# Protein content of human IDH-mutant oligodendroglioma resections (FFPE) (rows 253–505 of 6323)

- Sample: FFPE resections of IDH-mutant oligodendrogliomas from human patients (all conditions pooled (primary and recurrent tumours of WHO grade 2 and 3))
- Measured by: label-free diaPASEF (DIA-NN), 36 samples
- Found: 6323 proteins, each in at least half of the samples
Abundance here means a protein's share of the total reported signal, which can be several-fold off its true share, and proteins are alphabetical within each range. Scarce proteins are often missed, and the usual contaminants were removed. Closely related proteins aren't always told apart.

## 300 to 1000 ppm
A2M (Alpha-2-macroglobulin); AARS1 (Alanine--tRNA ligase, cytoplasmic); ABCD3 (ATP-binding cassette sub-family D member 3); ACAA1 (3-ketoacyl-CoA thiolase, peroxisomal); ACLY (ATP-citrate synthase); ACTR1A (Alpha-centractin); ADD1 (Alpha-adducin); ADD3 (Gamma-adducin); AK1 (Adenylate kinase isoenzyme 1); AK3 (GTP:AMP phosphotransferase AK3, mitochondrial); AKR1A1 (Aldo-keto reductase family 1 member A1); ALDH7A1 (Alpha-aminoadipic semialdehyde dehydrogenase); ALDH9A1 (4-trimethylaminobutyraldehyde dehydrogenase); ALYREF (THO complex subunit 4).
ANP32A (Acidic leucine-rich nuclear phosphoprotein 32 family member A); ANXA1 (Annexin A1); AP2B1 (AP-2 complex subunit beta); AP2M1 (AP-2 complex subunit mu); APEX1 (DNA repair nuclease/redox regulator APEX1); APOD (Apolipoprotein D); APOE (Apolipoprotein E); AQP4 (Aquaporin-4); ARF3/ARF1 (ADP-ribosylation factor 3); ARF4 (ADP-ribosylation factor 4); ARHGAP17 (Rho GTPase-activating protein 17); ARPC2 (Actin-related protein 2/3 complex subunit 2); ARPC3 (Actin-related protein 2/3 complex subunit 3); ATIC (Bifunctional purine biosynthesis protein ATIC).
ATP2B4 (Plasma membrane calcium-transporting ATPase 4); ATP5F1C (ATP synthase F(1) complex subunit gamma, mitochondrial); ATP5ME (ATP synthase F(0) complex subunit e, mitochondrial); ATP5MG (ATP synthase F(0) complex subunit g, mitochondrial); ATP6V1A (V-type proton ATPase catalytic subunit A); ATP6V1B2 (V-type proton ATPase subunit B, brain isoform); BIN1 (Myc box-dependent-interacting protein 1); C4A (Complement C4-A); CAMK2A (Calcium/calmodulin-dependent protein kinase type II subunit alpha); CBR1 (Carbonyl reductase [NADPH] 1); CCT3 (T-complex protein 1 subunit gamma); CCT5 (T-complex protein 1 subunit epsilon); CCT6A (T-complex protein 1 subunit zeta); CCT8 (T-complex protein 1 subunit theta).
CFL2 (Cofilin-2); CIRBP (Cold-inducible RNA-binding protein); CISD2 (CDGSH iron-sulfur domain-containing protein 2); CKMT1A (Creatine kinase U-type, mitochondrial); CNRIP1 (CB1 cannabinoid receptor-interacting protein 1); COL1A2 (Collagen alpha-2(I) chain); CORO1A (Coronin-1A); CORO1C (Coronin-1C); COTL1 (Coactosin-like protein); COX6B1 (Cytochrome c oxidase subunit 6B1); CPNE1 (Copine-1); CPNE3 (Copine-3); CRAT (Carnitine O-acetyltransferase); CRMP1 (Dihydropyrimidinase-related protein 1).
CRYZ (Quinone oxidoreductase); CSRP1 (Cysteine and glycine-rich protein 1); CYB5R3 (NADH-cytochrome b5 reductase 3); CYFIP1 (Cytoplasmic FMR1-interacting protein 1); DARS1 (Aspartate--tRNA ligase, cytoplasmic); DBI (Acyl-CoA-binding protein); DCLK1 (Serine/threonine-protein kinase DCLK1); DCXR (L-xylulose reductase); DDAH1 (N(G),N(G)-dimethylarginine dimethylaminohydrolase 1); DDX39B (Spliceosome RNA helicase DDX39B); DDX3X (ATP-dependent RNA helicase DDX3X); DDX6 (Probable ATP-dependent RNA helicase DDX6); DECR1 (2,4-dienoyl-CoA reductase [(3E)-enoyl-CoA-producing], mitochondrial); DHX9 (ATP-dependent RNA helicase A).
DLST (Dihydrolipoyllysine-residue succinyltransferase component of 2-oxoglutarate dehydrogenase complex, mitochondrial); DNM1 (Dynamin-1); EIF3A (Eukaryotic translation initiation factor 3 subunit A); EIF4H (Eukaryotic translation initiation factor 4H); ENPP6 (Glycerophosphocholine cholinephosphodiesterase ENPP6); EPB41L3 (Band 4.1-like protein 3); FARSB (Phenylalanine--tRNA ligase beta subunit); FGB (Fibrinogen beta chain); FH (Fumarate hydratase, mitochondrial); FMNL2 (Formin-like protein 2); FN1 (Fibronectin); FSCN1 (Fascin); FTH1 (Ferritin heavy chain); G6PD (Glucose-6-phosphate 1-dehydrogenase).
GARS1 (Glycine--tRNA ligase); GET3 (ATPase GET3); GLO1 (Lactoylglutathione lyase); GNA13 (Guanine nucleotide-binding protein subunit alpha-13); GNAI2 (Guanine nucleotide-binding protein G(i) subunit alpha-2); GNAZ (Guanine nucleotide-binding protein G(z) subunit alpha); GOT1 (Aspartate aminotransferase, cytoplasmic); GPD2 (Glycerol-3-phosphate dehydrogenase, mitochondrial); GPX1 (Glutathione peroxidase 1); GSTM2 (Glutathione S-transferase Mu 2); H2BC11/H2BC21 (Histone H2B type 1-J); HAGH (Hydroxyacylglutathione hydrolase, mitochondrial); HAPLN1 (Hyaluronan and proteoglycan link protein 1); HBD (Hemoglobin subunit delta).
HIBCH (3-hydroxyisobutyryl-CoA hydrolase, mitochondrial); HMGB1 (High mobility group protein B1); HNRNPA0 (Heterogeneous nuclear ribonucleoprotein A0); HNRNPA3 (Heterogeneous nuclear ribonucleoprotein A3); HNRNPH3 (Heterogeneous nuclear ribonucleoprotein H3); HNRNPL (Heterogeneous nuclear ribonucleoprotein L); HPX (Hemopexin); HSD17B10 (3-hydroxyacyl-CoA dehydrogenase type-2); HSPA12A (Heat shock 70 kDa protein 12A); HSPA1A/HSPA1B (Heat shock 70 kDa protein 1A); HSPA2 (Heat shock-related 70 kDa protein 2); HSPA4 (Heat shock 70 kDa protein 4); HSPA5 (Endoplasmic reticulum chaperone BiP); HYOU1 (Hypoxia up-regulated protein 1).
IDH3A (Isocitrate dehydrogenase [NAD] subunit alpha, mitochondrial); IDH3B (Isocitrate dehydrogenase [NAD] subunit beta, mitochondrial); IGHA1 (Immunoglobulin heavy constant alpha 1); ILF2 (Interleukin enhancer-binding factor 2); ILF3 (Interleukin enhancer-binding factor 3); INPP1 (Inositol polyphosphate 1-phosphatase); KBTBD11 (Kelch repeat and BTB domain-containing protein 11); KHSRP (Far upstream element-binding protein 2); KPNB1 (Importin subunit beta-1); LIMA1 (LIM domain and actin-binding protein 1); LIPE (Hormone-sensitive lipase); LMNA (Prelamin-A/C); LMNB1 (Lamin-B1); LMNB2 (Lamin-B2).
MACROH2A1 (Core histone macro-H2A.1); MAOB (Amine oxidase [flavin-containing] B); MAP4 (Microtubule-associated protein 4); MAP6 (Microtubule-associated protein 6); MDH1 (Malate dehydrogenase, cytoplasmic); MOG (Myelin-oligodendrocyte glycoprotein); MRTO4 (mRNA turnover protein 4 homolog); MT-CO2 (Cytochrome c oxidase subunit 2); MYH9 (Myosin-9); MYL6 (Myosin light polypeptide 6); NAPB (Beta-soluble NSF attachment protein); NARS1 (Asparagine--tRNA ligase, cytoplasmic); NCDN (Neurochondrin); NCL (Nucleolin).
NDUFS1 (NADH-ubiquinone oxidoreductase 75 kDa subunit, mitochondrial); NDUFS3 (NADH dehydrogenase [ubiquinone] iron-sulfur protein 3, mitochondrial); NEFM (Neurofilament medium polypeptide); NFASC (Neurofascin); NIF3L1 (NIF3-like protein 1); NNT (NAD(P) transhydrogenase, mitochondrial); NONO (Non-POU domain-containing octamer-binding protein); NPEPPS (Puromycin-sensitive aminopeptidase); NPM1 (Nucleophosmin); NSDHL (Sterol-4-alpha-carboxylate 3-dehydrogenase, decarboxylating); NSF (Vesicle-fusing ATPase); ORM1 (Alpha-1-acid glycoprotein 1); OXCT1 (Succinyl-CoA:3-ketoacid coenzyme A transferase 1, mitochondrial); P4HB (Protein disulfide-isomerase).
PADI2 (Protein-arginine deiminase type-2); PARP1 (Poly [ADP-ribose] polymerase 1); PCMT1 (Protein-L-isoaspartate(D-aspartate) O-methyltransferase); PEA15 (Astrocytic phosphoprotein PEA-15); PEPD (Xaa-Pro dipeptidase); PFKL (ATP-dependent 6-phosphofructokinase, liver type); PFKP (ATP-dependent 6-phosphofructokinase, platelet type); PGD (6-phosphogluconate dehydrogenase, decarboxylating); PGLS (6-phosphogluconolactonase); PGM1 (Phosphoglucomutase-1); PGRMC1 (Membrane-associated progesterone receptor component 1); PHB1 (Prohibitin 1); PNP (Purine nucleoside phosphorylase); PON2 (Serum paraoxonase/arylesterase 2).
PPP2CB (Serine/threonine-protein phosphatase 2A catalytic subunit beta isoform); PPP2R1A (Serine/threonine-protein phosphatase 2A 65 kDa regulatory subunit A alpha isoform); PPP3CA (Protein phosphatase 3 catalytic subunit alpha); PRKACB (cAMP-dependent protein kinase catalytic subunit beta); PSAT1 (Phosphoserine aminotransferase); PSIP1 (PC4 and SFRS1-interacting protein); PSMA2 (Proteasome subunit alpha type-2); PSMA6 (Proteasome subunit alpha type-6); PSMC3 (26S proteasome regulatory subunit 6A); PSMD1 (26S proteasome non-ATPase regulatory subunit 1); PSMD6 (26S proteasome non-ATPase regulatory subunit 6); PTBP1 (Polypyrimidine tract-binding protein 1); PTGDS (Prostaglandin-H2 D-isomerase); PTPRZ1 (Receptor-type tyrosine-protein phosphatase zeta).
PURA (Transcriptional activator protein Pur-alpha); RAB11B (Ras-related protein Rab-11B); RAB14 (Ras-related protein Rab-14); RAB2A (Ras-related protein Rab-2A); RAB5A (Ras-related protein Rab-5A); RAB5B (Ras-related protein Rab-5B); RAB5C (Ras-related protein Rab-5C); RAB6A (Ras-related protein Rab-6A); RAC1 (Ras-related C3 botulinum toxin substrate 1); RALA (Ras-related protein Ral-A); RALY (RNA-binding protein Raly); RAN (GTP-binding nuclear protein Ran); RO60 (RNA-binding protein RO60); RPL10 (Large ribosomal subunit protein uL16).
RPL12 (Large ribosomal subunit protein uL11); RPL22 (Large ribosomal subunit protein eL22); RPL23 (Large ribosomal subunit protein uL14); RPL23A (Large ribosomal subunit protein uL23); RPL24 (Large ribosomal subunit protein eL24); RPL27 (Large ribosomal subunit protein eL27); RPL31 (Large ribosomal subunit protein eL31); RPL7A (Large ribosomal subunit protein eL8); RPL8 (Large ribosomal subunit protein uL2); RPS13 (Small ribosomal subunit protein uS15); RPS20 (Small ribosomal subunit protein uS10); RPS23 (Small ribosomal subunit protein uS12); RPS24 (Small ribosomal subunit protein eS24); RPS3 (Small ribosomal subunit protein uS3).
RPS3A (Small ribosomal subunit protein eS1); RPS4X (Small ribosomal subunit protein eS4, X isoform); RPSA (Small ribosomal subunit protein uS2); RTN4 (Reticulon-4); RUFY3 (Protein RUFY3); S100B (Protein S100-B); SAMM50 (Sorting and assembly machinery component 50 homolog); SAR1B (Small COPII coat GTPase SAR1B); SCRN1 (Secernin-1); SEPTIN11 (Septin-11); SF3B2 (Splicing factor 3B subunit 2); SFXN1 (Sideroflexin-1); SFXN5 (Sideroflexin-5); SH3BGRL3 (SH3 domain-binding glutamic acid-rich-like protein 3).
SH3GL2 (Endophilin-A1); SLC1A2 (Excitatory amino acid transporter 2); SLC25A12 (Electrogenic aspartate/glutamate antiporter SLC25A12, mitochondrial); SLC2A1 (Solute carrier family 2, facilitated glucose transporter member 1); SLC4A4 (Electrogenic sodium bicarbonate cotransporter 1); SNAP91 (Clathrin coat assembly protein AP180); SNRPB (Small nuclear ribonucleoprotein-associated proteins B and B'); SNRPGP15/SNRPG (Putative small nuclear ribonucleoprotein G-like protein 15); SSBP1 (Single-stranded DNA-binding protein, mitochondrial); ST13 (Hsc70-interacting protein); SYN2 (Synapsin-2); SYNCRIP (Heterogeneous nuclear ribonucleoprotein Q); SYNGR3 (Synaptogyrin-3); TAGLN2 (Transgelin-2).
TALDO1 (Transaldolase); TARS1 (Threonine--tRNA ligase 1, cytoplasmic); TUBB2B (Tubulin beta-2B chain); TUFM (Elongation factor Tu, mitochondrial); UBE2N (Ubiquitin-conjugating enzyme E2 N); UQCRC1 (Cytochrome b-c1 complex subunit 1, mitochondrial); UQCRC2 (Cytochrome b-c1 complex subunit 2, mitochondrial); UQCRFS1 (Cytochrome b-c1 complex subunit Rieske, mitochondrial); VAMP2 (Vesicle-associated membrane protein 2); VAPA (Vesicle-associated membrane protein-associated protein A); VARS1 (Valine--tRNA ligase); VDAC1 (Non-selective voltage-gated ion channel VDAC1); XRCC5 (X-ray repair cross-complementing protein 5); XRCC6 (X-ray repair cross-complementing protein 6).
Y-FGCZCont00219 (zz_FGCZCont0218_P02769_ALBU_BOVIN blastpHomologue_0.0).